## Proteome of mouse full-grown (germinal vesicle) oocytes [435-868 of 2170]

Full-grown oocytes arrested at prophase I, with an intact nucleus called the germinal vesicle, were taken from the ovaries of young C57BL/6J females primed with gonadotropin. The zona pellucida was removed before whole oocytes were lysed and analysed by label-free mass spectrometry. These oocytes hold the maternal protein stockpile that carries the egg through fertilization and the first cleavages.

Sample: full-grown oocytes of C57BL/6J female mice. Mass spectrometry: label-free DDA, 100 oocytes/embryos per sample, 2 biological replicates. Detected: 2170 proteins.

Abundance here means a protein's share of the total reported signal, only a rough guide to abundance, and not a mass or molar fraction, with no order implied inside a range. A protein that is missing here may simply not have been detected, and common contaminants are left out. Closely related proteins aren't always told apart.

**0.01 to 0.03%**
gene_name,description
Abcf3,ATP-binding cassette sub-family F member 3
Acaa1a,"3-ketoacyl-CoA thiolase A, peroxisomal"
Aco1,Cytoplasmic aconitate hydratase
Acot8,Acyl-coenzyme A thioesterase 8
Acp1,Low molecular weight phosphotyrosine protein phosphatase
Acsl1,Long-chain-fatty-acid--CoA ligase 1
Actn1,Alpha-actinin-1
Actr2,Actin-related protein 2
Adh5,Alcohol dehydrogenase class-3
Adsl,Adenylosuccinate lyase
Ahcyl1,S-adenosylhomocysteine hydrolase-like protein 1
Aimp1,Aminoacyl tRNA synthase complex-interacting multifunctional protein 1
Aip,AH receptor-interacting protein
Apoo,MICOS complex subunit Mic26
Arcn1,Coatomer subunit delta
Arf1/Arf3,ADP-ribosylation factor 1
Arf5,ADP-ribosylation factor 5
Arpc1b,Actin-related protein 2/3 complex subunit 1B
Arpp19,cAMP-regulated phosphoprotein 19
Aspscr1,Tether containing UBX domain for GLUT4
Atg5,Autophagy protein 5
Atp2c1,Calcium-transporting ATPase type 2C member 1
Atp5pd,"ATP synthase peripheral stalk subunit d, mitochondrial"
Atp5pf,"ATP synthase peripheral stalk subunit F6, mitochondrial"
Atp5po,"ATP synthase peripheral stalk subunit OSCP, mitochondrial"
Atp6v1c1,V-type proton ATPase subunit C 1
Atp6v1g1,V-type proton ATPase subunit G 1
Banf1,Barrier-to-autointegration factor
Bola2,BolA-like protein 2
Cap1,Adenylyl cyclase-associated protein 1
Caprin2,Caprin-2
Capza1,F-actin-capping protein subunit alpha-1
Capza2,F-actin-capping protein subunit alpha-2
Cars1,"Cysteine--tRNA ligase, cytoplasmic"
Ccdc6,Coiled-coil domain-containing protein 6
Cdc37,Hsp90 co-chaperone Cdc37
Cdk5,Cyclin-dependent kinase 5
Cdo1,Cysteine dioxygenase type 1
Cgn,Cingulin
Chchd6,MICOS complex subunit Mic25
Chdh,"Choline dehydrogenase, mitochondrial"
Chordc1,Cysteine and histidine-rich domain-containing protein 1
Ckap5,Cytoskeleton-associated protein 5
Clic4,Chloride intracellular channel protein 4
Clybl,"Citramalyl-CoA lyase, mitochondrial"
Cmpk1,UMP-CMP kinase
Cnot1,CCR4-NOT transcription complex subunit 1
Cnpy4,Protein canopy homolog 4
Copb2,Coatomer subunit beta'
Cope,Coatomer subunit epsilon
Copg1,Coatomer subunit gamma-1
Coro1c,Coronin-1C
Cox17,Cytochrome c oxidase copper chaperone
Cox6b1,Cytochrome c oxidase subunit 6B1
Cox6c,Cytochrome c oxidase subunit 6C
Cox7a2,"Cytochrome c oxidase subunit 7A2, mitochondrial"
Cpt2,"Carnitine O-palmitoyltransferase 2, mitochondrial"
Ctps1,CTP synthase 1
Ctps2,CTP synthase 2
Cttn,Src substrate cortactin
Cul4b,Cullin-4B
Cyb5r3,NADH-cytochrome b5 reductase 3
Cycs,"Cytochrome c, somatic"
Dbi,Acyl-CoA-binding protein
Dcakd,Dephospho-CoA kinase domain-containing protein
Dctpp1,dCTP pyrophosphatase 1
Dcun1d1,DCN1-like protein 1
Ddi2,Protein DDI1 homolog 2
Ddt,D-dopachrome decarboxylase
Diaph1,Protein diaphanous homolog 1
Dnaja3,"DnaJ homolog subfamily A member 3, mitochondrial"
Dnajb6,DnaJ homolog subfamily B member 6
Dnajc9,DnaJ homolog subfamily C member 9
Dtx2,Probable E3 ubiquitin-protein ligase DTX2
Dync1i2,Cytoplasmic dynein 1 intermediate chain 2
Dynlrb1,Dynein light chain roadblock-type 1
Eef2k,Eukaryotic elongation factor 2 kinase
Eif1,Eukaryotic translation initiation factor 1
Eif2s1,Eukaryotic translation initiation factor 2 subunit 1
Eif3j1/Eif3j2,Eukaryotic translation initiation factor 3 subunit J-A
Eif3j2,Eukaryotic translation initiation factor 3 subunit J-B
Eif3k,Eukaryotic translation initiation factor 3 subunit K
Eif3l,Eukaryotic translation initiation factor 3 subunit L
Eif4h,Eukaryotic translation initiation factor 4H
Elavl2/Elavl4,ELAV-like protein 2
Epb41l2,Band 4.1-like protein 2
Erp29,Endoplasmic reticulum resident protein 29
Esrp1,Epithelial splicing regulatory protein 1
Etfa,"Electron transfer flavoprotein subunit alpha, mitochondrial"
Etfb,Electron transfer flavoprotein subunit beta
Fam177a1,Protein FAM177A1
Fbxw15,F-box/WD repeat-containing protein 15
Fkbp1a,Peptidyl-prolyl cis-trans isomerase FKBP1A
Fkbp2,Peptidyl-prolyl cis-trans isomerase FKBP2
Fkbp4,Peptidyl-prolyl cis-trans isomerase FKBP4
Ganab,Neutral alpha-glucosidase AB
Gars1,Glycine--tRNA ligase
Gbe1,"1,4-alpha-glucan-branching enzyme"
Gja1,Gap junction alpha-1 protein
Glmn,Glomulin
Glud1,"Glutamate dehydrogenase 1, mitochondrial"
Gmps,GMP synthase [glutamine-hydrolyzing]
Gnb1,Guanine nucleotide-binding protein G(I)/G(S)/G(T) subunit beta-1
Gsr,"Glutathione reductase, mitochondrial"
Gstt2,Glutathione S-transferase theta-2
H4c1,Histone H4
Hadhb,"Trifunctional enzyme subunit beta, mitochondrial"
Hars1,"Histidine--tRNA ligase, cytoplasmic"
Hibadh,"3-hydroxyisobutyrate dehydrogenase, mitochondrial"
Hip1r,Huntingtin-interacting protein 1-related protein
Hist1h2bp/H2bc12/H2bc4/…,Histone H2B type 1-P
Hmgb2,High mobility group protein B2
Hmox2,Heme oxygenase 2
Hnrnpa2b1,Heterogeneous nuclear ribonucleoproteins A2/B1
Hnrnpa3,Heterogeneous nuclear ribonucleoprotein A3
Hnrnpf,Heterogeneous nuclear ribonucleoprotein F
Hnrnph1,Heterogeneous nuclear ribonucleoprotein H
Hook1,Protein Hook homolog 1
Hsd17b10,3-hydroxyacyl-CoA dehydrogenase type-2
Hsd17b4,Peroxisomal multifunctional enzyme type 2
Hspa2,Heat shock-related 70 kDa protein 2
Huwe1,E3 ubiquitin-protein ligase HUWE1
Iah1,Isoamyl acetate-hydrolyzing esterase 1 homolog
Iars1,"Isoleucine--tRNA ligase, cytoplasmic"
Ipo9,Importin-9
Iqgap1,Ras GTPase-activating-like protein IQGAP1
Itsn2,Intersectin-2
Izumo1r,Sperm-egg fusion protein Juno
Kbtbd8,Kelch repeat and BTB domain-containing protein 8
Kdm2b,Lysine-specific demethylase 2B
Kgd4,Alpha-ketoglutarate dehydrogenase component 4
Lamb1,Laminin subunit beta-1
Lamp1,Lysosome-associated membrane glycoprotein 1
Lamtor1,Ragulator complex protein LAMTOR1
Lancl1,Glutathione S-transferase LANCL1
Letm1,Mitochondrial proton/calcium exchanger protein
Lpin2,Phosphatidate phosphatase LPIN2
Lsm1,U6 snRNA-associated Sm-like protein LSm1
Lsm3,U6 snRNA-associated Sm-like protein LSm3
Lsm6,U6 snRNA-associated Sm-like protein LSm6
Macf1,"Microtubule-actin cross-linking factor 1, isoforms 1/2/3/4"
Map1b,Microtubule-associated protein 1B
Mapre2,Microtubule-associated protein RP/EB family member 2
Mat2b,Methionine adenosyltransferase 2 subunit beta
Me2,"NAD-dependent malic enzyme, mitochondrial"
Mea1,Male-enhanced antigen 1
Mycbp,c-Myc-binding protein
Myo10,Unconventional myosin-X
Myo6,Unconventional myosin-VI
Naa50,N-alpha-acetyltransferase 50
Nans,N-acetylneuraminate-9-phosphate synthase
Napa,Alpha-soluble NSF attachment protein
Nceh1,Neutral cholesterol ester hydrolase 1
Nedd8,Ubiquitin-like protein NEDD8
Nln,"Neurolysin, mitochondrial"
Npepps,Puromycin-sensitive aminopeptidase
Nrdc,Nardilysin
Ostf1,Osteoclast-stimulating factor 1
Paip1,Polyadenylate-binding protein-interacting protein 1
Paip2b,Polyadenylate-binding protein-interacting protein 2B
Pak1,Serine/threonine-protein kinase PAK 1
Parl,"Presenilin-associated rhomboid-like protein, mitochondrial"
Pcbp2,Poly(rC)-binding protein 2
Pcca,"Propionyl-CoA carboxylase alpha chain, mitochondrial"
Pdhb,"Pyruvate dehydrogenase E1 component subunit beta, mitochondrial"
Pdlim2,PDZ and LIM domain protein 2
Pdzk1,Na(+)/H(+) exchange regulatory cofactor NHE-RF3
Pgm1,Phosphoglucomutase-1
Pgm2l1,"Glucose 1,6-bisphosphate synthase"
Phb2,Prohibitin-2
Pik3r1,Phosphatidylinositol 3-kinase regulatory subunit alpha
Plxnb2,Plexin-B2
Polr2d,DNA-directed RNA polymerase II subunit RPB4
Ppib,Peptidyl-prolyl cis-trans isomerase B
Ppp1r7,Protein phosphatase 1 regulatory subunit 7
Ppp2ca,Serine/threonine-protein phosphatase 2A catalytic subunit alpha isoform
Prdx6,Peroxiredoxin-6
Prkar1a,cAMP-dependent protein kinase type I-alpha regulatory subunit
Prrc2c,Protein PRRC2C
Prune1,Exopolyphosphatase PRUNE1
Psma1,Proteasome subunit alpha type-1
Psma5,Proteasome subunit alpha type-5
Psma6,Proteasome subunit alpha type-6
Psma7,Proteasome subunit alpha type-7
Psmc4,26S proteasome regulatory subunit 6B
Psmc5,26S proteasome regulatory subunit 8
Psmd1,26S proteasome non-ATPase regulatory subunit 1
Psmd11,26S proteasome non-ATPase regulatory subunit 11
Psmd2,26S proteasome non-ATPase regulatory subunit 2
Ptbp2,Polypyrimidine tract-binding protein 2
Puf60,Poly(U)-binding-splicing factor PUF60
Qdpr,Dihydropteridine reductase
Rab21,Ras-related protein Rab-21
Rab3d,Ras-related protein Rab-3D
Rac1/Rac3/Rac2,Ras-related C3 botulinum toxin substrate 1
Rack1,Small ribosomal subunit protein RACK1
Rcn2,Reticulocalbin-2
Relch,RAB11-binding protein RELCH
Rfc4,Replication factor C subunit 4
Rgn,Regucalcin
Rhot1,Mitochondrial Rho GTPase 1
Rmdn3,Regulator of microtubule dynamics protein 3
Rpl10a,Large ribosomal subunit protein uL1
Rpl17,Large ribosomal subunit protein uL22
Rpl18,Large ribosomal subunit protein eL18
Rpl27a,Large ribosomal subunit protein uL15
Rpl3,Large ribosomal subunit protein uL3
Rpl31,Large ribosomal subunit protein eL31
Rpl7,Large ribosomal subunit protein uL30
Rpl7a,Large ribosomal subunit protein eL8
Rps14,Small ribosomal subunit protein uS11
Rps18,Small ribosomal subunit protein uS13
Rps20,Small ribosomal subunit protein uS10
Rps21,Small ribosomal subunit protein eS21
Rps25,Small ribosomal subunit protein eS25
Rps28,Small ribosomal subunit protein eS28
Rps3a,Small ribosomal subunit protein eS1
Rps4x,Small ribosomal subunit protein eS4
Rps6,Small ribosomal subunit protein eS6
Rtcb,RNA-splicing ligase RtcB homolog
RTRAF,"RNA transcription, translation and transport factor protein"
Ruvbl1,RuvB-like 1
Ruvbl2,RuvB-like 2
Sars1,"Serine--tRNA ligase, cytoplasmic"
Scfd1,Sec1 family domain-containing protein 1
Scp2,Sterol carrier protein 2
Sdha,"Succinate dehydrogenase [ubiquinone] flavoprotein subunit, mitochondrial"
Serbp1,SERPINE1 mRNA-binding protein 1
Sh3kbp1,SH3 domain-containing kinase-binding protein 1
Slc25a4,ADP/ATP translocase 1
Slc3a2,Amino acid transporter heavy chain SLC3A2
Sorbs1,Sorbin and SH3 domain-containing protein 1
Sptan1,"Spectrin alpha chain, non-erythrocytic 1"
Stat3,Signal transducer and activator of transcription 3
Stoml2,"Stomatin-like protein 2, mitochondrial"
Strap,Serine-threonine kinase receptor-associated protein
Strn,Striatin
Stx12,Syntaxin-12
Syncrip,Heterogeneous nuclear ribonucleoprotein Q
Synpo,Synaptopodin
Sypl1,Synaptophysin-like protein 1
Tfam,"Transcription factor A, mitochondrial"
Tjp1,Tight junction protein 1
Tmed9,Transmembrane emp24 domain-containing protein 9
Tpm1/Tpm2,Tropomyosin alpha-1 chain
Tpm3,Tropomyosin alpha-3 chain
Tpp2,Tripeptidyl-peptidase 2
Tufm,"Elongation factor Tu, mitochondrial"
Txn2,"Thioredoxin, mitochondrial"
Txndc17,Thioredoxin domain-containing protein 17
Txnl1,Thioredoxin-like protein 1
Uba2,SUMO-activating enzyme subunit 2
Ubap2,Ubiquitin-associated protein 2
Ube2i,SUMO-conjugating enzyme UBC9
Ube2l3,Ubiquitin-conjugating enzyme E2 L3
Ube2m,NEDD8-conjugating enzyme Ubc12
Ubfd1,Ubiquitin domain-containing protein UBFD1
Uggt1,UDP-glucose:glycoprotein glucosyltransferase 1
Upp1,Uridine phosphorylase 1
Uqcrb,Cytochrome b-c1 complex subunit 7
Uqcrh,"Cytochrome b-c1 complex subunit 6, mitochondrial"
Usp15,Ubiquitin carboxyl-terminal hydrolase 15
Usp7,Ubiquitin carboxyl-terminal hydrolase 7
Vac14,Protein VAC14 homolog
Vamp3/Vamp2,Vesicle-associated membrane protein 3
Vdac1,Non-selective voltage-gated ion channel VDAC1
Vdac2,Non-selective voltage-gated ion channel VDAC2
Vma22,Vacuolar ATPase assembly protein VMA22
Vps26a,Vacuolar protein sorting-associated protein 26A
Vps35,Vacuolar protein sorting-associated protein 35
Xpo7,Exportin-7
Znrd2,Protein ZNRD2
Zp1,Zona pellucida sperm-binding protein 1
Zw10,Centromere/kinetochore protein zw10 homolog

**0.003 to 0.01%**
gene,protein_name
Aars1,"Alanine--tRNA ligase, cytoplasmic"
Aarsd1,Alanyl-tRNA editing protein Aarsd1
Actr1a,Alpha-centractin
Aimp2,Aminoacyl tRNA synthase complex-interacting multifunctional protein 2
Aldh4a1,"Delta-1-pyrroline-5-carboxylate dehydrogenase, mitochondrial"
Aldh6a1,"Methylmalonate-semialdehyde/malonate-semialdehyde dehydrogenase [acylating], mitochondrial"
Anp32a,Acidic leucine-rich nuclear phosphoprotein 32 family member A
Arl3,ADP-ribosylation factor-like protein 3
Arl6ip1,ADP-ribosylation factor-like protein 6-interacting protein 1
Arpc2,Actin-related protein 2/3 complex subunit 2
Arpc4,Actin-related protein 2/3 complex subunit 4
Atl1,Atlastin-1
Atl3,Atlastin-3
Atp5f1c,"ATP synthase F(1) complex subunit gamma, mitochondrial"
Atp5f1d,"ATP synthase F(1) complex subunit delta, mitochondrial"
Atp5me,"ATP synthase F(0) complex subunit e, mitochondrial"
Atp6v0d1,V-type proton ATPase subunit d 1
Atp6v1h,V-type proton ATPase subunit H
Bin2,Bridging integrator 2
Cbr1,Carbonyl reductase [NADPH] 1
Cd2ap,CD2-associated protein
Chmp4b,Charged multivesicular body protein 4b
Ciao2b,Cytosolic iron-sulfur assembly component 2B
Clpb,Mitochondrial disaggregase
Cmas,N-acylneuraminate cytidylyltransferase
Cnbp,CCHC-type zinc finger nucleic acid binding protein
Cobll1,Cordon-bleu protein-like 1
Crip2,Cysteine-rich protein 2
Ctnna1,Catenin alpha-1
Czib,CXXC motif containing zinc binding protein
Ddost,Dolichyl-diphosphooligosaccharide--protein glycosyltransferase 48 kDa subunit
Dnajb11,DnaJ homolog subfamily B member 11
Dync1li1,Cytoplasmic dynein 1 light intermediate chain 1
Eif1ax,"Eukaryotic translation initiation factor 1A, X-chromosomal"
Eif3g,Eukaryotic translation initiation factor 3 subunit G
Eif3i,Eukaryotic translation initiation factor 3 subunit I
Eif4b,Eukaryotic translation initiation factor 4B
Eif4g1,Eukaryotic translation initiation factor 4 gamma 1
Eif6,Eukaryotic translation initiation factor 6
Eps15,Epidermal growth factor receptor substrate 15
Eps15l1,Epidermal growth factor receptor substrate 15-like 1
Erh,Enhancer of rudimentary homolog
Erp44,Endoplasmic reticulum resident protein 44
Etf1,Eukaryotic peptide chain release factor subunit 1
Fam107b,Protein FAM107B
Fis1,Mitochondrial fission 1 protein
Fkbp3,Peptidyl-prolyl cis-trans isomerase FKBP3
Fscn1,Fascin
Fsd1,Fibronectin type III and SPRY domain-containing protein 1
Fubp1,Far upstream element-binding protein 1
Fxr2,RNA-binding protein FXR2
Gdi1,Rab GDP dissociation inhibitor alpha
Gk,Glycerol kinase
Glrx5,"Glutaredoxin-related protein 5, mitochondrial"
Gnai2,Guanine nucleotide-binding protein G(i) subunit alpha-2
Gnb4,Guanine nucleotide-binding protein subunit beta-4
Gng12,Guanine nucleotide-binding protein G(I)/G(S)/G(O) subunit gamma-12
Golm1,Golgi membrane protein 1
Gorasp2,Golgi reassembly-stacking protein 2
Gpx1,Glutathione peroxidase 1
Gys1,"Glycogen [starch] synthase, muscle"
H2az2/H2az1,Histone H2A.V
Hnrnpa1,Heterogeneous nuclear ribonucleoprotein A1
Hnrnpd,Heterogeneous nuclear ribonucleoprotein D0
Hsbp1,Heat shock factor-binding protein 1
Hscb,Iron-sulfur cluster co-chaperone protein HscB
Hspa1a/Hspa1b,Heat shock 70 kDa protein 1A
Hypk,Huntingtin-interacting protein K
Impdh2,Inosine-5'-monophosphate dehydrogenase 2
Itgb1,Integrin beta-1
Kpna6,Importin subunit alpha-7
Lamtor5,Ragulator complex protein LAMTOR5
Lman2,Vesicular integral-membrane protein VIP36
Lsm2,U6 snRNA-associated Sm-like protein LSm2
Lsm4,U6 snRNA-associated Sm-like protein LSm4
Lypla1,Acyl-protein thioesterase 1
Lypla2,Acyl-protein thioesterase 2
Manf,Mesencephalic astrocyte-derived neurotrophic factor
Mapk1,Mitogen-activated protein kinase 1
Metap2,Methionine aminopeptidase 2
Mgst3,"Glutathione S-transferase 3, mitochondrial"
Micu2,"Calcium uptake protein 2, mitochondrial"
Mtap,S-methyl-5'-thioadenosine phosphorylase
Mthfd1l,"Monofunctional C1-tetrahydrofolate synthase, mitochondrial"
Naa16,"N-alpha-acetyltransferase 16, NatA auxiliary subunit"
Nadk2,"NAD kinase 2, mitochondrial"
Nars1,"Asparagine--tRNA ligase, cytoplasmic"
Ndufb10,NADH dehydrogenase [ubiquinone] 1 beta subcomplex subunit 10
Ndufs1,"NADH-ubiquinone oxidoreductase 75 kDa subunit, mitochondrial"
Ngly1,Peptide-N(4)-(N-acetyl-beta-glucosaminyl)asparagine amidase
Nipsnap1,Protein NipSnap homolog 1
Nploc4,Nuclear protein localization protein 4 homolog
Npm1,Nucleophosmin
Nup93,Nuclear pore complex protein Nup93
Os9,Protein OS-9
Pa2g4,Proliferation-associated protein 2G4
Pam16,Mitochondrial import inner membrane translocase subunit TIM16
Parp4,Protein mono-ADP-ribosyltransferase PARP4
Pcmt1,Protein-L-isoaspartate(D-aspartate) O-methyltransferase
Pdxdc1,Pyridoxal-dependent decarboxylase domain-containing protein 1
Pfkl,"ATP-dependent 6-phosphofructokinase, liver type"
Pgp,Glycerol-3-phosphate phosphatase
Phpt1,14 kDa phosphohistidine phosphatase
Polr2g,DNA-directed RNA polymerase II subunit RPB7
Ppid,Peptidyl-prolyl cis-trans isomerase D
Ppox,Protoporphyrinogen oxidase
Psmb1,Proteasome subunit beta type-1
Psmb4,Proteasome subunit beta type-4
Psmb6,Proteasome subunit beta type-6
Psmd3,26S proteasome non-ATPase regulatory subunit 3
Psmd4,26S proteasome non-ATPase regulatory subunit 4
Psmd7,26S proteasome non-ATPase regulatory subunit 7
Ptrhd1,Putative peptidyl-tRNA hydrolase PTRHD1
Rab10,Ras-related protein Rab-10
Rab4a,Ras-related protein Rab-4A
Rab5c,Ras-related protein Rab-5C
Reep2,Receptor expression-enhancing protein 2
Rpl11,Large ribosomal subunit protein uL5
Rpl19,Large ribosomal subunit protein eL19
Rpl22,Large ribosomal subunit protein eL22
Rpl23,Large ribosomal subunit protein uL14
Rpl24,Large ribosomal subunit protein eL24
Rpl5,Large ribosomal subunit protein uL18
Rpl9,Large ribosomal subunit protein uL6
Rps10,Small ribosomal subunit protein eS10
Rps11,Small ribosomal subunit protein uS17
Rps27l,Small ribosomal subunit protein eS27-like
Rps5,Small ribosomal subunit protein uS7
Rps9,Small ribosomal subunit protein uS4
Sae1,SUMO-activating enzyme subunit 1
Sec13,Protein SEC13 homolog
Slc12a9,Solute carrier family 12 member 9
Slc25a3,Solute carrier family 25 member 3
Snx12,Sorting nexin-12
Sod2,"Superoxide dismutase [Mn], mitochondrial"
Spr,Sepiapterin reductase
Srm,Spermidine synthase
Srsf1,Serine/arginine-rich splicing factor 1
Stub1,E3 ubiquitin-protein ligase CHIP
Tax1bp1,Tax1-binding protein 1 homolog
Tbcb,Tubulin-folding cofactor B
Tbcd,Tubulin-specific chaperone D
Tigar,"Fructose-2,6-bisphosphatase TIGAR"
Timm44,Mitochondrial import inner membrane translocase subunit TIM44
Tln2,Talin-2
Tmed10,Transmembrane emp24 domain-containing protein 10
Tpmt,Thiopurine S-methyltransferase
Trap1,"Heat shock protein 75 kDa, mitochondrial"
Tsn,Translin
Ttll12,Tubulin--tyrosine ligase-like protein 12
Tubb3,Tubulin beta-3 chain
Txn,Thioredoxin
Ubl4a,Ubiquitin-like protein 4A
Ubxn4,UBX domain-containing protein 4
Usp14,Ubiquitin carboxyl-terminal hydrolase 14
Vapb,Vesicle-associated membrane protein-associated protein B
Wars1,"Tryptophan--tRNA ligase, cytoplasmic"
Wdr82,WD repeat-containing protein 82
Xpo1,Exportin-1
Zp2,Zona pellucida sperm-binding protein 2